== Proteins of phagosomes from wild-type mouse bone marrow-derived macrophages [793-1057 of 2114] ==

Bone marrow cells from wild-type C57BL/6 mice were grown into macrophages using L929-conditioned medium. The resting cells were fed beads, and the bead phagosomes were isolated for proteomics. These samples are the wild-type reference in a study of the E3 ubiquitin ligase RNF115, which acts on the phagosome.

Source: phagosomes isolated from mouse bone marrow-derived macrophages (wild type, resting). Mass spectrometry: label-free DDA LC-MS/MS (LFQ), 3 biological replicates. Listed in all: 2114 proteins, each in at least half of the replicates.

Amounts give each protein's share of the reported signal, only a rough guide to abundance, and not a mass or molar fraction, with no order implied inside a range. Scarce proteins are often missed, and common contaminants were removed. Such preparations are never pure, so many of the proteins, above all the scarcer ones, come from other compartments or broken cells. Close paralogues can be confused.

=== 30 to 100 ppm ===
Aak1 (AP2-associated protein kinase 1); Abcb1a (ATP-dependent translocase ABCB1); Abcb6 (ATP-binding cassette sub-family B member 6); Abhd17b (Alpha/beta hydrolase domain-containing protein 17B); Abi1 (Abl interactor 1); Abr (Active breakpoint cluster region-related protein); Acadl (Long-chain specific acyl-CoA dehydrogenase, mitochondrial); Acsl5 (Long-chain-fatty-acid--CoA ligase 5); Actn1 (Alpha-actinin-1); Actr2 (Actin-related protein 2); Aip (AH receptor-interacting protein); Ap1b1 (AP-1 complex subunit beta-1); Ap2s1 (AP-2 complex subunit sigma); Ap3s1 (AP-3 complex subunit sigma-1); Api5 (Apoptosis inhibitor 5); Apobr (Apolipoprotein B receptor); Arpc2 (Actin-related protein 2/3 complex subunit 2).
Arpc3 (Actin-related protein 2/3 complex subunit 3); Arpc4 (Actin-related protein 2/3 complex subunit 4); Arpc5 (Actin-related protein 2/3 complex subunit 5); Atl2 (Atlastin-2); Atp13a1 (Endoplasmic reticulum transmembrane helix translocase); Atp2b4 (Plasma membrane calcium-transporting ATPase 4); Atp5if1 (ATPase inhibitor, mitochondrial); Atp5mf (ATP synthase F(0) complex subunit f, mitochondrial); Atp5mg (ATP synthase F(0) complex subunit g, mitochondrial); Aup1 (Lipid droplet-regulating VLDL assembly factor AUP1); Bcap29 (B-cell receptor-associated protein 29); Blvrb (Flavin reductase (NADPH)); Bmp2k (BMP-2-inducible protein kinase); Bri3 (Membrane protein BRI3); Bsg (Basigin); Bst2 (Bone marrow stromal antigen 2); Btf3 (Transcription factor BTF3).
C1qb (Complement C1q subcomponent subunit B); C1qtnf3 (Complement C1q tumor necrosis factor-related protein 3); C3ar1 (C3a anaphylatoxin chemotactic receptor); Camk2d (Calcium/calmodulin-dependent protein kinase type II subunit delta); Capn2 (Calpain-2 catalytic subunit); Cc2d1b (Coiled-coil and C2 domain-containing protein 1B); Ccdc124 (Coiled-coil domain-containing protein 124); Ccdc47 (PAT complex subunit CCDC47); Cct2 (T-complex protein 1 subunit beta); Cct4 (T-complex protein 1 subunit delta); Cct6a (T-complex protein 1 subunit zeta); Cd28 (T-cell-specific surface glycoprotein CD28); Cd82 (CD82 antigen); Cggbp1 (CGG triplet repeat-binding protein 1); Chchd2 (Coiled-coil-helix-coiled-coil-helix domain-containing protein 2); Chchd3 (MICOS complex subunit Mic19); Chil3 (Chitinase-like protein 3).
Cirbp (Cold-inducible RNA-binding protein); Clic1 (Chloride intracellular channel protein 1); Cmtm7 (CKLF-like MARVEL transmembrane domain-containing protein 7); Cnn2 (Calponin-2); Colec12 (Collectin-12); Commd1 (COMM domain-containing protein 1); Coro1a (Coronin-1A); Cpne1 (Copine-1); Cstb (Cystatin-B); Cstf2t (Cleavage stimulation factor subunit 2 tau variant); Dap (Death-associated protein 1); Dazap1 (DAZ-associated protein 1); Ddx6 (Probable ATP-dependent RNA helicase DDX6); Diaph2 (Protein diaphanous homolog 2); Dld (Dihydrolipoyl dehydrogenase, mitochondrial); Dlst (Dihydrolipoyllysine-residue succinyltransferase component of 2-oxoglutarate dehydrogenase complex, mitochondrial); Dnaja1 (DnaJ homolog subfamily A member 1).
Dnaja2 (DnaJ homolog subfamily A member 2); Dnajb6 (DnaJ homolog subfamily B member 6); Dock4 (Dedicator of cytokinesis protein 4); Dock8 (Dedicator of cytokinesis protein 8); Dpp7 (Dipeptidyl peptidase 2); Ece1 (Endothelin-converting enzyme 1); Eci1 (Enoyl-CoA delta isomerase 1, mitochondrial); Eef1g (Elongation factor 1-gamma); Efhd2 (EF-hand domain-containing protein D2); Eif3b (Eukaryotic translation initiation factor 3 subunit B); Eif3e (Eukaryotic translation initiation factor 3 subunit E); Eif3h (Eukaryotic translation initiation factor 3 subunit H); Eif3l (Eukaryotic translation initiation factor 3 subunit L); Eif5a/Eif5a2 (Eukaryotic translation initiation factor 5A-1); Emc3 (ER membrane protein complex subunit 3); Emc8 (ER membrane protein complex subunit 8); Emd (Emerin).
Endod1 (Endonuclease domain-containing 1 protein); Ephx1 (Epoxide hydrolase 1); Epn1 (Epsin-1); Ero1a (ERO1-like protein alpha); Evi2a (Protein EVI2A); Evl (Ena/VASP-like protein); Fam98b (Protein FAM98B); Fcgrt (IgG receptor FcRn large subunit p51); Fh (Fumarate hydratase, mitochondrial); Fis1 (Mitochondrial fission 1 protein); Frmd8 (FERM domain-containing protein 8); FRRS1 (Ferric-chelate reductase 1); Fxr1 (RNA-binding protein FXR1); Gga2 (ADP-ribosylation factor-binding protein GGA2); Glb1 (Beta-galactosidase); Glg1 (Golgi apparatus protein 1); Glipr2 (Golgi-associated plant pathogenesis-related protein 1).
Glrx (Glutaredoxin-1); Gm2a (Ganglioside GM2 activator); Gng12 (Guanine nucleotide-binding protein G(I)/G(S)/G(O) subunit gamma-12); Golga7 (Golgin subfamily A member 7); Gpx1 (Glutathione peroxidase 1); Havcr2 (Hepatitis A virus cellular receptor 2 homolog); Hk1 (Hexokinase-1); Hk3 (Hexokinase-3); Hmgb2 (High mobility group protein B2); Hnrnph2 (Heterogeneous nuclear ribonucleoprotein H2); Hnrnpl (Heterogeneous nuclear ribonucleoprotein L); Hnrnpu (Heterogeneous nuclear ribonucleoprotein U); Hpcal1 (Hippocalcin-like protein 1); Hsp90aa1 (Heat shock protein HSP 90-alpha); Icam1 (Intercellular adhesion molecule 1); Ilvbl (2-hydroxyacyl-CoA lyase 2); Inf2 (Inverted formin-2).
Irf2bp2 (Interferon regulatory factor 2-binding protein 2); Irgm1 (Immunity-related GTPase family M protein 1); Itsn1 (Intersectin-1); Jup (Junction plakoglobin); Kgd4 (Alpha-ketoglutarate dehydrogenase component 4); Kif5b (Kinesin-1 heavy chain); Lamtor2 (Ragulator complex protein LAMTOR2); Lgals1 (Galectin-1); Lgals3bp (Galectin-3-binding protein); Lilrb4b (Leukocyte immunoglobulin-like receptor subfamily B member 4B); Limd2 (LIM domain-containing protein 2); Lmbrd2 (G-protein coupled receptor-associated protein LMBRD2); Lpcat2 (Lysophosphatidylcholine acyltransferase 2); Lrp1b (Low-density lipoprotein receptor-related protein 1B); Lrpprc (Leucine-rich PPR motif-containing protein, mitochondrial); Lsm12 (Protein LSM12); Magt1 (Dolichyl-diphosphooligosaccharide--protein glycosyltransferase subunit MAGT1).
Man2b2 (Epididymis-specific alpha-mannosidase); Map2k4 (Dual specificity mitogen-activated protein kinase kinase 4); Mavs (Mitochondrial antiviral-signaling protein); Mia3 (Transport and Golgi organization protein 1 homolog); Mmgt1 (ER membrane protein complex subunit 5); Mmp12 (Macrophage metalloelastase); Mogs (Mannosyl-oligosaccharide glucosidase); Mon1a (Vacuolar fusion protein MON1 homolog A); Mtdh (Protein LYRIC); Mydgf (Myeloid-derived growth factor); Naga (Alpha-N-acetylgalactosaminidase); Nbea/Lrba (Neurobeachin); Nisch (Nischarin); Nucb2 (Nucleobindin-2); Nudt21 (Cleavage and polyadenylation specificity factor subunit 5); Pak2 (Serine/threonine-protein kinase PAK 2); Pcbp2 (Poly(rC)-binding protein 2).
Pgrmc2 (Membrane-associated progesterone receptor component 2); Pid1 (PTB-containing, cubilin and LRP1-interacting protein); Pigk (GPI-anchor transamidase); Pip4p2 (Type 2 phosphatidylinositol 4,5-bisphosphate 4-phosphatase); Pitpna (Phosphatidylinositol transfer protein alpha isoform); Plek (Pleckstrin); Plekho2 (Pleckstrin homology domain-containing family O member 2); Plod1 (Procollagen-lysine,2-oxoglutarate 5-dioxygenase 1); Plxdc1 (Plexin domain-containing protein 1); Poldip3 (Polymerase delta-interacting protein 3); Pon2 (Serum paraoxonase/arylesterase 2); Ppp1r12a (Protein phosphatase 1 regulatory subunit 12A); Ppp1r9b (Neurabin-2); Ppp2r1a (Serine/threonine-protein phosphatase 2A 65 kDa regulatory subunit A alpha isoform); Prdx2 (Peroxiredoxin-2); Prdx3 (Thioredoxin-dependent peroxide reductase, mitochondrial); Prrc2a (Protein PRRC2A).
Psen1 (Presenilin-1); Ptbp1 (Polypyrimidine tract-binding protein 1); Ptp4a2 (Protein tyrosine phosphatase type IVA 2); Q6PIU9 (Uncharacterized protein FLJ45252 homolog); Qki (KH domain-containing RNA-binding protein QKI); Rab3d (Ras-related protein Rab-3D); Ranbp2 (E3 SUMO-protein ligase RanBP2); Rap1b (Ras-related protein Rap-1b); Rasa4 (Ras GTPase-activating protein 4); Rdh11 (Retinol dehydrogenase 11); Rgs19 (Regulator of G-protein signaling 19); Rpl10a (Large ribosomal subunit protein uL1); Rpl22l1 (Ribosomal protein eL22-like 1); Rps10 (Small ribosomal subunit protein eS10); Rps12 (Small ribosomal subunit protein eS12); Rps18 (Small ribosomal subunit protein uS13); Rps5 (Small ribosomal subunit protein uS7).
Rps6ka1 (Ribosomal protein S6 kinase alpha-1); RTRAF (RNA transcription, translation and transport factor protein); Scamp4 (Secretory carrier-associated membrane protein 4); Scarb1 (Scavenger receptor class B member 1); Sec24a (Protein transport protein Sec24A); Sema4d (Semaphorin-4D); Serpinb6 (Serpin B6); Sfxn3 (Sideroflexin-3); Sh3bp1 (SH3 domain-binding protein 1); Sidt2 (SID1 transmembrane family member 2); Slain2 (SLAIN motif-containing protein 2); Slc12a9 (Solute carrier family 12 member 9); Slc16a3 (Monocarboxylate transporter 4); Slc29a3 (Equilibrative nucleoside transporter 3); Slc38a9 (Neutral amino acid transporter 9); Slc44a1 (Choline transporter-like protein 1); Slc6a6 (Sodium- and chloride-dependent taurine transporter).
Slc7a5 (Large neutral amino acids transporter small subunit 1); Snrpd3 (Small nuclear ribonucleoprotein Sm D3); Snx12 (Sorting nexin-12); Snx6 (Sorting nexin-6); Sod1 (Superoxide dismutase [Cu-Zn]); Sod2 (Superoxide dismutase [Mn], mitochondrial); Spag7 (Sperm-associated antigen 7); Sppl2a (Signal peptide peptidase-like 2A); Sptan1 (Spectrin alpha chain, non-erythrocytic 1); Sptlc1 (Serine palmitoyltransferase 1); Sptlc2 (Serine palmitoyltransferase 2); Sri (Sorcin); Srsf2 (Serine/arginine-rich splicing factor 2); Srsf3 (Serine/arginine-rich splicing factor 3); Ssr1 (Translocon-associated protein subunit alpha); Sts (Steryl-sulfatase); Stxbp5 (Syntaxin-binding protein 5).
Sucla2 (Succinate--CoA ligase [ADP-forming] subunit beta, mitochondrial); Suclg1 (Succinate--CoA ligase [ADP/GDP-forming] subunit alpha, mitochondrial); Surf4 (Surfeit locus protein 4); Tap2 (Antigen peptide transporter 2); Tbc1d5 (TBC1 domain family member 5); Tgfb1 (Transforming growth factor beta-1 proprotein); Tmco1 (Calcium load-activated calcium channel); Tmed5 (Transmembrane emp24 domain-containing protein 5); Tmem104 (Transmembrane protein 104); Tmem205 (Transmembrane protein 205); Tmem63a (Mechanosensitive cation channel TMEM63A); Tmx1 (Thioredoxin-related transmembrane protein 1); Tnfaip8l2 (Tumor necrosis factor alpha-induced protein 8-like protein 2); Tns3 (Tensin-3); Tor1aip1 (Torsin-1A-interacting protein 1); Tpd52 (Tumor protein D52); Tpm3 (Tropomyosin alpha-3 chain).
Trap1 (Heat shock protein 75 kDa, mitochondrial); Trappc11 (Trafficking protein particle complex subunit 11); Trir (Telomerase RNA component interacting RNase); Tspan14 (Tetraspanin-14); Txndc12 (Thioredoxin domain-containing protein 12); Upf1 (Regulator of nonsense transcripts 1); Uqcrb (Cytochrome b-c1 complex subunit 7); Uqcrc1 (Cytochrome b-c1 complex subunit 1, mitochondrial); Vac14 (Protein VAC14 homolog); Vcl (Vinculin); Vps18 (Vacuolar protein sorting-associated protein 18 homolog); Vps28 (Vacuolar protein sorting-associated protein 28 homolog); Vps29 (Vacuolar protein sorting-associated protein 29); Vps35l (VPS35 endosomal protein-sorting factor-like); Vps37c (Vacuolar protein sorting-associated protein 37C); Vsir (V-type immunoglobulin domain-containing suppressor of T-cell activation); Washc3 (WASH complex subunit 3).
Wdr1 (WD repeat-containing protein 1); Wwp1 (NEDD4-like E3 ubiquitin-protein ligase WWP1); Xpr1 (Solute carrier family 53 member 1); Ythdf3 (YTH domain-containing family protein 3); Ywhah (14-3-3 protein eta); Zc3hav1 (Zinc finger CCCH-type antiviral protein 1); Zdhhc20 (Palmitoyltransferase ZDHHC20); Zdhhc5 (Palmitoyltransferase ZDHHC5); Zfyve21 (Zinc finger FYVE domain-containing protein 21); Zmpste24 (CAAX prenyl protease 1 homolog).